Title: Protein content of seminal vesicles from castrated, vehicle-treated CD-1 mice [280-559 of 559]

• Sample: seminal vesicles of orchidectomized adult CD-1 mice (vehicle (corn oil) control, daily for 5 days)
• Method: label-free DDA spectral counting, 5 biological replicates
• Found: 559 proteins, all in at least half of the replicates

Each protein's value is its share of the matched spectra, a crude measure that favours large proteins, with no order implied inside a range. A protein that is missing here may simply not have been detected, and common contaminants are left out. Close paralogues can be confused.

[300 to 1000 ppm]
• Acadl, Long-chain specific acyl-CoA dehydrogenase, mitochondrial [P51174]
• Acot1, Acyl-coenzyme A thioesterase 1 [O55137]
• Actr3, Actin-related protein 3 [Q99JY9]
• Adh5, Alcohol dehydrogenase class-3 [P28474]
• Afm, Afamin [O89020]
• Ak1, Adenylate kinase isoenzyme 1 [Q9R0Y5]
• Ak3, GTP:AMP phosphotransferase AK3, mitochondrial [Q9WTP7]
• Aldh6a1, Methylmalonate-semialdehyde/malonate-semialdehyde dehydrogenase [acylating], mitochondrial [Q9EQ20]
• Aldh9a1, 4-trimethylaminobutyraldehyde dehydrogenase [Q9JLJ2]
• Aldoc, Fructose-bisphosphate aldolase C [P05063]
• Ambp, Protein AMBP [Q07456]
• Anxa4, Annexin A4 [P97429]
• Ap1b1, AP-1 complex subunit beta-1 [O35643]
• Apoe, Apolipoprotein E [P08226]
• Apoh, Beta-2-glycoprotein 1 [Q01339]
• Arf1, ADP-ribosylation factor 1 [P84078]
• Arfgap3, ADP-ribosylation factor GTPase-activating protein 3 [Q9D8S3]
• Arhgdib, Rho GDP-dissociation inhibitor 2 [Q61599]
• Atic, Bifunctional purine biosynthesis protein ATIC [Q9CWJ9]
• Atp5f1c, ATP synthase F(1) complex subunit gamma, mitochondrial [Q91VR2]
• Atp5f1d, ATP synthase F(1) complex subunit delta, mitochondrial [Q9D3D9]
• Atp5po, ATP synthase peripheral stalk subunit OSCP, mitochondrial [Q9DB20]
• Banf1, Barrier-to-autointegration factor [O54962]
• Bgn, Biglycan [P28653]
• Bin1, Myc box-dependent-interacting protein 1 [O08539]
• Blvrb, Flavin reductase (NADPH) [Q923D2]
• Canx, Calnexin [P35564]
• Capg, Macrophage-capping protein [P24452]
• Capza2, F-actin-capping protein subunit alpha-2 [P47754]
• Cavin3, Caveolae-associated protein 3 [Q91VJ2]
• Cbr1, Carbonyl reductase [NADPH] 1 [P48758]
• Cbr2, Carbonyl reductase [NADPH] 2 [P08074]
• Cbx1, Chromobox protein homolog 1 [P83917]
• Cct3, T-complex protein 1 subunit gamma [P80318]
• Cda, Cytidine deaminase [P56389]
• Cfb, Complement factor B [P04186]
• Cfd, Complement factor D [P03953]
• Cfh, Complement factor H [P06909]
• Cfi, Complement factor I [Q61129]
• Chmp4b, Charged multivesicular body protein 4b [Q9D8B3]
• Cltb, Clathrin light chain B [Q6IRU5]
• Cmpk1, UMP-CMP kinase [Q9DBP5]
• Col14a1, Collagen alpha-1(XIV) chain [Q80X19]
• Cope, Coatomer subunit epsilon [O89079]
• Cox6b1, Cytochrome c oxidase subunit 6B1 [P56391]
• Cpq, Carboxypeptidase Q [Q9WVJ3]
• Crym, Ketimine reductase mu-crystallin [O54983]
• Cs, Citrate synthase, mitochondrial [Q9CZU6]
• Cst3, Cystatin-C [P21460]
• Ctnnb1, Catenin beta-1 [Q02248]
• Ctsa, Lysosomal protective protein [P16675]
• Cyb5a, Cytochrome b5 [P56395]
• Dcps, m7GpppX diphosphatase [Q9DAR7]
• Dctn2, Dynactin subunit 2 [Q99KJ8]
• Dld, Dihydrolipoyl dehydrogenase, mitochondrial [O08749]
• Dnajc3, DnaJ homolog subfamily C member 3 [Q91YW3]
• Echs1, Enoyl-CoA hydratase, mitochondrial [Q8BH95]
• Eci1, Enoyl-CoA delta isomerase 1, mitochondrial [P42125]
• Efemp2, EGF-containing fibulin-like extracellular matrix protein 2 [Q9WVJ9]
• Efhd2, EF-hand domain-containing protein D2 [Q9D8Y0]
• Ehd1, EH domain-containing protein 1 [Q9WVK4]
• Eif2s1, Eukaryotic translation initiation factor 2 subunit 1 [Q6ZWX6]
• Eif3i, Eukaryotic translation initiation factor 3 subunit I [Q9QZD9]
• Elavl1, ELAV-like protein 1 [P70372]
• Erh, Enhancer of rudimentary homolog [P84089]
• Erlec1, Endoplasmic reticulum lectin 1 [Q8VEH8]
• Esd, S-formylglutathione hydrolase [Q9R0P3]
• Etfa, Electron transfer flavoprotein subunit alpha, mitochondrial [Q99LC5]
• Fermt2, Fermitin family homolog 2 [Q8CIB5]
• Fetub, Fetuin-B [Q9QXC1]
• Fh, Fumarate hydratase, mitochondrial [P97807]
• Fkbp1a, Peptidyl-prolyl cis-trans isomerase FKBP1A [P26883]
• Flna, Filamin-A [Q8BTM8]
• Folr1, Folate receptor alpha [P35846]
• Gaa, Lysosomal alpha-glucosidase [P70699]
• Gdi1, Rab GDP dissociation inhibitor alpha [P50396]
• Gfus, GDP-L-fucose synthase [P23591]
• Glrx, Glutaredoxin-1 [Q9QUH0]
• Glrx5, Glutaredoxin-related protein 5, mitochondrial [Q80Y14]
• Gm2a, Ganglioside GM2 activator [Q60648]
• Gnb1, Guanine nucleotide-binding protein G(I)/G(S)/G(T) subunit beta-1 [P62874]
• Gnb2, Guanine nucleotide-binding protein G(I)/G(S)/G(T) subunit beta-2 [P62880]
• Gpd1, Glycerol-3-phosphate dehydrogenase [NAD(+)], cytoplasmic [P13707]
• Gpx1, Glutathione peroxidase 1 [P11352]
• Gsr, Glutathione reductase, mitochondrial [P47791]
• Gstm5, Glutathione S-transferase Mu 5 [P48774]
• Gsto1, Glutathione S-transferase omega-1 [O09131]
• Gstt1, Glutathione S-transferase theta-1 [Q64471]
• Gstt2, Glutathione S-transferase theta-2 [Q61133]
• H1-0, Histone H1.0 [P10922]
• H1-4, Histone H1.4 [P43274]
• H4c1, Histone H4 [P62806]
• Hadh, Hydroxyacyl-coenzyme A dehydrogenase, mitochondrial [Q61425]
• Hbb-bs, Beta-globin [A8DUK4]
• Hddc3, Guanosine-3',5'-bis(diphosphate) 3'-pyrophosphohydrolase MESH1 [Q9D114]
• Hint1, Adenosine 5'-monophosphoramidase HINT1 [P70349]
• Hist2h2aa1, Histone H2A type 2-A [Q6GSS7]
• Hmgb2, High mobility group protein B2 [P30681]
• Hnrnpa1, Heterogeneous nuclear ribonucleoprotein A1 [P49312]
• Hnrnpd, Heterogeneous nuclear ribonucleoprotein D0 [Q60668]
• Hnrnpl, Heterogeneous nuclear ribonucleoprotein L [Q8R081]
• Hnrnpm, Heterogeneous nuclear ribonucleoprotein M [Q9D0E1]
• Hrg, Histidine-rich glycoprotein [Q9ESB3]
• Hspa2, Heat shock-related 70 kDa protein 2 [P17156]
• Hspb1, Heat shock protein beta-1 [P14602]
• Idh2, Isocitrate dehydrogenase [NADP], mitochondrial [P54071]
• Ilk, Scaffold protein ILK [O55222]
• Isoc1, Isochorismatase domain-containing protein 1 [Q91V64]
• Itih4, Inter alpha-trypsin inhibitor, heavy chain 4 [A6X935]
• Kctd12, BTB/POZ domain-containing protein KCTD12 [Q6WVG3]
• Lamb2, Laminin subunit beta-2 [Q61292]
• Lasp1, LIM and SH3 domain protein 1 [Q61792]
• Ldhb, L-lactate dehydrogenase B chain [P16125]
• Lsm3, U6 snRNA-associated Sm-like protein LSm3 [P62311]
• Lta4h, Leukotriene A-4 hydrolase [P24527]
• Mdp1, Magnesium-dependent phosphatase 1 [Q9D967]
• Mfap4, Microfibril-associated glycoprotein 4 [Q9D1H9]
• Mif, Macrophage migration inhibitory factor [P34884]
• Msn, Moesin [P26041]
• Mtap, S-methyl-5'-thioadenosine phosphorylase [Q9CQ65]
• Naga, Alpha-N-acetylgalactosaminidase [Q9QWR8]
• Nampt, Nicotinamide phosphoribosyltransferase [Q99KQ4]
• Napa, Alpha-soluble NSF attachment protein [Q9DB05]
• Naxe, NAD(P)H-hydrate epimerase [Q8K4Z3]
• Nenf, Neudesin [Q9CQ45]
• Nherf1, Na(+)/H(+) exchange regulatory cofactor NHE-RF1 [P70441]
• Nid2, Nidogen-2 [O88322]
• Nucb1, Nucleobindin-1 [Q02819]
• Nutf2, Nuclear transport factor 2 [P61971]
• Pa2g4, Proliferation-associated protein 2G4 [P50580]
• Pabpc1, Polyadenylate-binding protein 1 [P29341]
• Pacsin2, Protein kinase C and casein kinase substrate in neurons protein 2 [Q9WVE8]
• Pafah1b2, Platelet-activating factor acetylhydrolase IB subunit alpha2 [Q61206]
• Parva, Alpha-parvin [Q9EPC1]
• Pate4, Prostate and testis expressed protein 4 [Q09098]
• Pawr, PRKC apoptosis WT1 regulator protein [Q925B0]
• Pdcd5, Programmed cell death protein 5 [P56812]
• Pdlim3, PDZ and LIM domain protein 3 [O70209]
• Pgd, 6-phosphogluconate dehydrogenase, decarboxylating [Q9DCD0]
• Pgm1, Phosphoglucomutase-1 [Q9D0F9]
• Plpbp, Pyridoxal phosphate homeostasis protein [Q9Z2Y8]
• Postn, Periostin [Q62009]
• Ppp1cb, Serine/threonine-protein phosphatase PP1-beta catalytic subunit [P62141]
• Ppp1r12a, Protein phosphatase 1 regulatory subunit 12A [Q9DBR7]
• Prdx2, Peroxiredoxin-2 [Q61171]
• Prph, Peripherin [P15331]
• Prrc1, Protein PRRC1 [Q3UPH1]
• Psma2, Proteasome subunit alpha type-2 [P49722]
• Psma4, Proteasome subunit alpha type-4 [Q9R1P0]
• Psma7, Proteasome subunit alpha type-7 [Q9Z2U0]
• Psmb1, Proteasome subunit beta type-1 [O09061]
• Psmc3, 26S proteasome regulatory subunit 6A [O88685]
• Psme1, Proteasome activator complex subunit 1 [P97371]
• Ptgr1, Prostaglandin reductase 1 [Q91YR9]
• Pycard, Apoptosis-associated speck-like protein containing a CARD [Q9EPB4]
• Qdpr, Dihydropteridine reductase [Q8BVI4]
• Rab11b, Ras-related protein Rab-11B [P46638]
• Rab18, Ras-related protein Rab-18 [P35293]
• Rab7a, Ras-related protein Rab-7a [P51150]
• Ran, GTP-binding nuclear protein Ran [P62827]
• Ranbp1, Ran-specific GTPase-activating protein [P34022]
• Rap1b, Ras-related protein Rap-1b [Q99JI6]
• Rbbp9, Serine hydrolase RBBP9 [O88851]
• Rbmx, RNA-binding motif protein, X chromosome [Q9WV02]
• Renbp, N-acylglucosamine 2-epimerase [P82343]
• Rnh1, Ribonuclease inhibitor [Q91VI7]
• Rpa3, Replication protein A 14 kDa subunit [Q9CQ71]
• Rpe, Ribulose-phosphate 3-epimerase [Q8VEE0]
• Rpl11, Large ribosomal subunit protein uL5 [Q9CXW4]
• Rplp0, Large ribosomal subunit protein uL10 [P14869]
• Rps27a, Ubiquitin-ribosomal protein eS31 fusion protein [P62983]
• Rps28, Small ribosomal subunit protein eS28 [P62858]
• RTRAF, RNA transcription, translation and transport factor protein [Q9CQE8]
• Ruvbl1, RuvB-like 1 [P60122]
• Sdf2l1, Stromal cell-derived factor 2-like protein 1 [Q9ESP1]
• Septin2, Septin-2 [P42208]
• Septin7, Septin-7 [O55131]
• Serbp1, SERPINE1 mRNA-binding protein 1 [Q9CY58]
• Serpinb6, Serpin B6 [Q60854]
• Serpinh1, Serpin H1 [P19324]
• Sfn, 14-3-3 protein sigma [O70456]
• Sfpq, Splicing factor, proline- and glutamine-rich [Q8VIJ6]
• Sh3bgrl3, SH3 domain-binding glutamic acid-rich-like protein 3 [Q91VW3]
• Sil1, Nucleotide exchange factor SIL1 [Q9EPK6]
• Snrpf, Small nuclear ribonucleoprotein F [P62307]
• Sod2, Superoxide dismutase [Mn], mitochondrial [P09671]
• Sorbs1, Sorbin and SH3 domain-containing protein 1 [Q62417]
• Sorbs2, Sorbin and SH3 domain-containing protein 2 [Q3UTJ2]
• Srm, Spermidine synthase [Q64674]
• Srsf11, Serine and arginine-rich splicing factor 11 [E9Q6E5]
• Srsf3, Serine/arginine-rich splicing factor 3 [P84104]
• Stip1, Stress-induced-phosphoprotein 1 [Q60864]
• Strap, Serine-threonine kinase receptor-associated protein [Q9Z1Z2]
• Sub1, Activated RNA polymerase II transcriptional coactivator p15 [P11031]
• Syncrip, Heterogeneous nuclear ribonucleoprotein Q [Q7TMK9]
• Synm, Synemin [Q70IV5]
• Thop1, Thimet oligopeptidase [Q8C1A5]
• Timm13, Mitochondrial import inner membrane translocase subunit Tim13 [P62075]
• Tinagl1, Tubulointerstitial nephritis antigen-like [Q99JR5]
• Tjp2, Tight junction protein 2 [Q9Z0U1]
• Tmod3, Tropomodulin-3 [Q9JHJ0]
• Tpm3, Tropomyosin alpha-3 chain [P21107]
• Tppp3, Tubulin polymerization-promoting protein family member 3 [Q9CRB6]
• Ttc38, Tetratricopeptide repeat protein 38 [A3KMP2]
• Tubb5, Tubulin beta-5 chain [P99024]
• Txndc12, Thioredoxin domain-containing protein 12 [Q9CQU0]
• Txndc17, Thioredoxin domain-containing protein 17 [Q9CQM5]
• Txnl1, Thioredoxin-like protein 1 [Q8CDN6]
• Ube2n, Ubiquitin-conjugating enzyme E2 N [P61089]
• Ubqln1, Ubiquilin-1 [Q8R317]
• Uggt1, UDP-glucose:glycoprotein glucosyltransferase 1 [Q6P5E4]
• Usp5, Ubiquitin carboxyl-terminal hydrolase 5 [P56399]
• Vwa5a, von Willebrand factor A domain-containing protein 5A [Q99KC8]
• Wars1, Tryptophan--tRNA ligase, cytoplasmic [P32921]
• Wdr1, WD repeat-containing protein 1 [O88342]
• Ywhab, 14-3-3 protein beta/alpha [Q9CQV8]

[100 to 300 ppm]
• Abhd14b, Putative protein-lysine deacylase ABHD14B [Q8VCR7]
• Alad, Delta-aminolevulinic acid dehydratase [P10518]
• Apod, Apolipoprotein D [P51910]
• Arf4, ADP-ribosylation factor 4 [P61750]
• Arfgap1, ADP-ribosylation factor GTPase-activating protein 1 [Q9EPJ9]
• Asah1, Acid ceramidase [Q9WV54]
• Blmh, Bleomycin hydrolase [Q8R016]
• C4b, Complement C4-B [P01029]
• Capzb, F-actin-capping protein subunit beta [P47757]
• Cct5, T-complex protein 1 subunit epsilon [P80316]
• Cd2ap, CD2-associated protein [Q9JLQ0]
• Col15a1, Collagen alpha-1(XV) chain [O35206]
• Coro1a, Coronin-1A [O89053]
• Cox5b, Cytochrome c oxidase subunit 5B, mitochondrial [P19536]
• Cpn2, Carboxypeptidase N subunit 2 [Q9DBB9]
• Ctsc, Dipeptidyl peptidase 1 [P97821]
• Dsg2, Desmoglein-2 [O55111]
• Eif4a1, Eukaryotic initiation factor 4A-I [P60843]
• Erap1, Endoplasmic reticulum aminopeptidase 1 [Q9EQH2]
• Ero1a, ERO1-like protein alpha [Q8R180]
• Ero1b, ERO1-like protein beta [Q8R2E9]
• Gorasp2, Golgi reassembly-stacking protein 2 [Q99JX3]
• Gss, Glutathione synthetase [P51855]
• H2-D1, H-2 class I histocompatibility antigen, D-B alpha chain [P01899]
• Hebp1, Heme-binding protein 1 [Q9R257]
• Hnrnpf, Heterogeneous nuclear ribonucleoprotein F [Q9Z2X1]
• Hnrnpul1, Heterogeneous nuclear ribonucleoprotein U-like protein 1 [Q8VDM6]
• Hsd17b10, 3-hydroxyacyl-CoA dehydrogenase type-2 [O08756]
• Hspg2, Basement membrane-specific heparan sulfate proteoglycan core protein [Q05793]
• Iqgap1, Ras GTPase-activating-like protein IQGAP1 [Q9JKF1]
• Kpnb1, Importin subunit beta-1 [P70168]
• Lamp2, Lysosome-associated membrane glycoprotein 2 [P17047]
• Naca, Nascent polypeptide-associated complex subunit alpha [Q60817]
• Naglu, Alpha-N-acetylglucosaminidase [O88325]
• Nedd4, E3 ubiquitin-protein ligase NEDD4 [P46935]
• Nit2, Omega-amidase NIT2 [Q9JHW2]
• Nme1, Nucleoside diphosphate kinase A [P15532]
• Olfm4, Olfactomedin-4 [Q3UZZ4]
• Pfdn2, Prefoldin subunit 2 [O70591]
• Pgm3, Phosphoacetylglucosamine mutase [Q9CYR6]
• Phb1, Prohibitin 1 [P67778]
• Psmb3, Proteasome subunit beta type-3 [Q9R1P1]
• Psme2, Proteasome activator complex subunit 2 [P97372]
• Ptbp1, Polypyrimidine tract-binding protein 1 [P17225]
• Pygb, Glycogen phosphorylase, brain form [Q8CI94]
• Rad23b, UV excision repair protein RAD23 homolog B [P54728]
• Rbp4, Retinol-binding protein 4 [Q00724]
• Rcn2, Reticulocalbin-2 [Q8BP92]
• Rhoa, Transforming protein RhoA [Q9QUI0]
• Rpl23, Large ribosomal subunit protein uL14 [P62830]
• Rpl30, Large ribosomal subunit protein eL30 [P62889]
• Rps2, Small ribosomal subunit protein uS5 [P25444]
• Rras, Ras-related protein R-Ras [P10833]
• Sar1b, Small COPII coat GTPase SAR1B [Q9CQC9]
• Sars1, Serine--tRNA ligase, cytoplasmic [P26638]
• Sec23b, Protein transport protein Sec23B [Q9D662]
• Selenof, Selenoprotein F [Q9ERR7]
• Snrpg, Small nuclear ribonucleoprotein G [P62309]
• Srsf6, Serine/arginine-rich splicing factor 6 [Q3TWW8]
• Ssr4, Translocon-associated protein subunit delta [Q62186]
• Tufm, Elongation factor Tu, mitochondrial [Q8BFR5]
• Uqcrb, Cytochrome b-c1 complex subunit 7 [Q9D855]
• Uqcrh, Cytochrome b-c1 complex subunit 6, mitochondrial [P99028]
• Xpnpep1, Xaa-Pro aminopeptidase 1 [Q6P1B1]